## Uncharacterized protein (PF3D7_1221200), Plasmodium falciparum

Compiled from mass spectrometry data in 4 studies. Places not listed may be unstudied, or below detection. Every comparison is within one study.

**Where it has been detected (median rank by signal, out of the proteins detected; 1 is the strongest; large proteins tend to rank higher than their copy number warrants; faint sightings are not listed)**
- asexual blood stage (Plasmodium falciparum with Homo sapiens) | rank 1200 of 5900 (1 study)
- gametocytes | rank 1300 of 4300 (1 study)
- cultured cells (Plasmodium falciparum with Homo sapiens) | rank 1100 of 2500 (1 study)
- cultured cells | rank 1700 of 3500 (1 study)